Protein abundances in human K562 leukemia cells measured by DIA nanoLC-MS (rows 1–371 of 7053)

K562 is a human chronic myeloid leukemia cell line carrying the BCR-ABL1 fusion, with erythroleukemic features. Tryptic digests of whole K562 cells were analysed by data-independent acquisition with nanoLC-MS. The study's purpose was to evaluate nanoelectrospray spray systems, including a design that inserts the spray tip into the ion transfer tube, so the cells serve as a standard proteome and not a biological comparison.

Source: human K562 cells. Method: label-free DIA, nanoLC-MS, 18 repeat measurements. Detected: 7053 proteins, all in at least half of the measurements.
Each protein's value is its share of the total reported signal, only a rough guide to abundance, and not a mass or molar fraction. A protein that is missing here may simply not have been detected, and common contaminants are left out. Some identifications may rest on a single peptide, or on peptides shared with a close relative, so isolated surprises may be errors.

HSP90AB1: 2.4%; ACTB/ACTG1: 1.6%; TUBA1C: 1.5%; TUBB4B: 1.4%; GAPDH: 1.1%; H2BC12/H2BC12L/H2BC5/…: 1.1%; HNRNPA1: 1%; ENO1: 1%; PPIA: 1%; HNRNPA2B1: 0.97%; TUBB: 0.79%; YWHAE: 0.79%; CLIC1: 0.73%; LDHA: 0.62%; PFN1: 0.62%; HSPA1A/HSPA1B: 0.61%; ALDOA: 0.6%; HSPA5: 0.59%; HNRNPK: 0.57%; HSPA8: 0.54%; HSPE1: 0.48%; NPM1: 0.44%; NME2: 0.4%; STMN1: 0.4%.
EEF2: 0.39%; HNRNPC: 0.39%; EEF1A1/EEF1A1P5: 0.38%; RANBP1: 0.36%; EEF1G: 0.36%; H2BC1: 0.36%; MDH2: 0.35%; RPS28: 0.35%; LDHB: 0.35%; HSP90AA1: 0.35%; RPL22: 0.34%; RPS3: 0.34%; CFL1: 0.34%; HNRNPD: 0.33%; PRDX1: 0.33%; HNRNPU: 0.31%; SET: 0.31%; PRDX6: 0.31%; TFRC: 0.31%; RPLP2: 0.29%; TXN: 0.28%; HSPD1: 0.28%; RPS7: 0.28%; NCL: 0.28%.
RACK1: 0.26%; SRSF3: 0.25%; PCBP2: 0.25%; EIF5A: 0.25%; SLC25A5: 0.24%; CCT8: 0.24%; ANP32B: 0.23%; RPS21: 0.23%; GSTP1: 0.23%; RAN: 0.22%; PGK1: 0.22%; DDX3X: 0.22%; RPS12: 0.22%; ATP5F1B: 0.22%; DDX17: 0.21%; RPS27A: 0.2%; PCBP1: 0.2%; LMNA: 0.2%; HSPA9: 0.19%; VIM: 0.19%; YWHAG: 0.19%; RPS17: 0.19%; RPL23A: 0.19%; RBMXL1: 0.18%.
YWHAZ: 0.18%; HNRNPA3: 0.18%; RPL30: 0.18%; GSTO1: 0.18%; H2BC11/H2BC17/H2BC3/…: 0.18%; CCT3: 0.18%; TPI1: 0.18%; RPSA: 0.17%; EIF4A1: 0.17%; MIF: 0.17%; SRSF4: 0.16%; RPL18: 0.16%; UBE2L3: 0.15%; FUS: 0.15%; RPS18: 0.15%; FBL: 0.15%; NACA: 0.15%; PKM: 0.15%; BLVRB: 0.15%; RPS13: 0.15%; RPL4: 0.15%; FAU: 0.15%; DDX39B: 0.15%; RPS14: 0.15%.
CCT6A: 0.15%; RPL12: 0.15%; ATP5F1A: 0.15%; TAGLN2: 0.14%; MSN: 0.14%; CCT4: 0.14%; KRT8: 0.14%; CCT2: 0.14%; NONO: 0.14%; TPM4: 0.14%; PABPC1: 0.14%; SSB: 0.14%; TPM3: 0.14%; PPA1: 0.14%; HNRNPM: 0.13%; PA2G4: 0.13%; RPL26: 0.13%; TALDO1: 0.13%; GPI: 0.13%; RPL7: 0.13%; SERBP1: 0.13%; RPLP0: 0.13%; SNRPGP15/SNRPG: 0.13%; RPL9: 0.13%.
PPA2: 0.13%; CYCS: 0.13%; RPS6: 0.13%; RPS8: 0.12%; RPS3A: 0.12%; HNRNPDL: 0.12%; TCP1: 0.12%; SRSF1: 0.12%; C1QBP: 0.12%; PSMA6: 0.12%; RPL27: 0.12%; STIP1: 0.12%; RPS2: 0.12%; ANXA1: 0.12%; COPG1: 0.12%; HSP90B1: 0.11%; TBCA: 0.11%; SUB1: 0.11%; NASP: 0.11%; RPS25: 0.11%; SNRPD2: 0.11%; RPL15: 0.11%; PPIB: 0.11%; H2AC4/H2AC11/H2AC7/…: 0.11%.
RPL27A: 0.11%; RPL6: 0.11%; PHB2: 0.1%; RPS10: 0.1%; COX4I1: 0.1%; SLC25A4: 0.1%; H1-4: 0.1%; PTBP1: 0.1%; RPL17: 0.1%; YWHAB: 0.1%; KPNB1: 0.1%; RPS9: 0.1%; RPL36: 0.099%; NAP1L1: 0.099%; TKT: 0.099%; CCT5: 0.098%; AK2: 0.097%; CKB: 0.097%; ILF2: 0.097%; SFPQ: 0.096%; PRDX2: 0.095%; EEF1B2: 0.095%; CACYBP: 0.095%; PHB1: 0.095%.
PSMA4: 0.094%; SUMO2: 0.094%; PAICS: 0.093%; PTGES3: 0.092%; TUFM: 0.092%; SNRNP70: 0.092%; SNRPD1: 0.091%; PDIA3: 0.09%; EIF4H: 0.089%; FASN: 0.089%; TRIM28: 0.089%; GDI2: 0.088%; GLO1: 0.087%; RPL21: 0.087%; UBR4: 0.087%; SNRPD3: 0.087%; SAR1B: 0.086%; RPL5: 0.085%; PYCR1: 0.085%; FLNA: 0.085%; LMNB1: 0.084%; RPS16: 0.084%; KHSRP: 0.084%; SOD1: 0.084%.
RPS4X: 0.084%; ATP5MF: 0.083%; CAPZA1: 0.083%; CS: 0.082%; ATP5MG: 0.082%; RPL38: 0.081%; AHCY: 0.081%; UBE2N: 0.081%; DUT: 0.081%; RBBP4: 0.081%; RCC2: 0.08%; HNRNPF: 0.079%; ANXA2: 0.079%; NUDC: 0.078%; NME1: 0.078%; VCP: 0.078%; RPS15A: 0.078%; KHDRBS1: 0.078%; SYNCRIP: 0.077%; HMGA1: 0.077%; DDX21: 0.077%; ACTN4: 0.077%; PSMA7: 0.076%; IGF2BP1: 0.076%.
CLTC: 0.076%; PTMA: 0.076%; LRPPRC: 0.076%; WARS1: 0.075%; SLC25A3: 0.075%; RPS11: 0.075%; CALM1/CALM2/CALM3: 0.075%; PCNA: 0.075%; HNRNPH1: 0.075%; EEF1D: 0.075%; RPL10A: 0.074%; UBE2I: 0.074%; GART: 0.074%; RPS26: 0.074%; NAP1L4: 0.073%; RAB11B: 0.073%; DDX5: 0.072%; FH: 0.072%; USP14: 0.072%; RPL23: 0.072%; RPL32: 0.072%; SRRM2: 0.071%; MDH1: 0.071%; ASNS: 0.07%.
CCT7: 0.069%; SAFB2: 0.069%; HSPA4: 0.069%; EIF3J: 0.068%; VDAC2: 0.068%; PSMA1: 0.067%; FUBP1: 0.067%; RPL18A: 0.066%; UBE2V2: 0.066%; HNRNPR: 0.066%; ILF3: 0.065%; RPS19: 0.065%; RPS23: 0.065%; HMGB2: 0.064%; ARF5: 0.064%; MAGOH/MAGOHB: 0.063%; PGD: 0.063%; DHX9: 0.063%; RBM8A: 0.062%; FSCN1: 0.062%; SND1: 0.062%; RPS27: 0.062%; XRCC6: 0.062%; ACAT2: 0.062%.
IMPDH2: 0.061%; RNH1: 0.061%; ETF1: 0.061%; TSN: 0.061%; LCP1: 0.061%; SRSF7: 0.06%; FEN1: 0.06%; PPP2R1A: 0.06%; MRPS28: 0.06%; GMPS: 0.06%; TMPO: 0.059%; RPS15: 0.059%; CAPRIN1: 0.059%; RUVBL1: 0.058%; KRT18: 0.058%; PSMD2: 0.058%; CAP1: 0.058%; RPL13A: 0.057%; RPS24: 0.057%; CMPK1: 0.056%; SNRPB: 0.056%; NUP93: 0.056%; CRKL: 0.056%; MATR3: 0.056%.
VAPA: 0.056%; RPL3: 0.055%; PRDX3: 0.055%; RUVBL2: 0.055%; CLNS1A: 0.055%; PSAP: 0.055%; RPL13: 0.054%; MT-CO2: 0.054%; SARS1: 0.054%; ETFA: 0.054%; EIF3F: 0.053%; PCMT1: 0.053%; XRCC5: 0.053%; ARHGDIA: 0.053%; SRP9: 0.053%; ST13: 0.053%; S100A11: 0.053%; H2AZ1/H2AZ2: 0.052%; HDAC1: 0.052%; PSMD14: 0.052%; RAB1B: 0.052%; RAB14: 0.052%; RPL36A/RPL36AL: 0.052%; TRAP1: 0.051%.
UBE2K: 0.051%; U2AF2: 0.051%; G6PD: 0.051%; IPO5: 0.051%; FLNC: 0.051%; RPL10: 0.051%; APRT: 0.051%; ERP29: 0.051%; PFDN2: 0.05%; LUC7L2: 0.05%; PDAP1: 0.05%; UBE2V1: 0.05%; DLD: 0.05%; YWHAH: 0.05%; PSMC3: 0.049%; SF3B2: 0.049%; LASP1: 0.049%; HMGB1: 0.049%; TIMM13: 0.049%; YARS1: 0.049%; MCM4: 0.049%; CBX3: 0.049%; NANS: 0.048%; CDC37: 0.048%.
GARS1: 0.048%; ATP5F1C: 0.048%; ATIC: 0.048%; ELAVL1: 0.048%; MAPK1: 0.047%; SLC1A5: 0.047%; MRPL12: 0.047%; ASPM: 0.047%; ALDH1A2: 0.047%; HNRNPL: 0.047%; LSM3: 0.046%; EFTUD2: 0.046%; RNPS1: 0.046%; PSMA5: 0.046%; YWHAQ: 0.046%; PRPF19: 0.046%; DEK: 0.046%; PSMC2: 0.046%; SKP1: 0.046%; HSD17B10: 0.046%; CDC26: 0.046%; RPL35A: 0.045%; MAT2A: 0.045%; SAFB: 0.045%.
ACTR2: 0.045%; PABPN1: 0.045%; MPP1: 0.045%; RPL7A: 0.045%; KARS1: 0.045%; SRM: 0.045%; IARS1: 0.045%; EIF2S3: 0.045%; EIF2S1: 0.045%; PSMA3: 0.044%; MCM7: 0.044%.

The most abundant proteins are typical of a fast-growing cultured cell: translation elongation factors, cytoskeletal actin and tubulins, glycolytic enzymes such as GAPDH, enolase, aldolase and lactate dehydrogenase, chaperones, and hnRNPs. The transferrin receptor ranks high, in keeping with the erythroid-like character of this line. Values are shares of total protein intensity, not absolute amounts, and the 18 replicates are technical repeats of digests from a single cell line. Without peptide counts, closely related paralogs that share most peptides, such as elongation factor and actin isoforms, may be assigned ambiguously.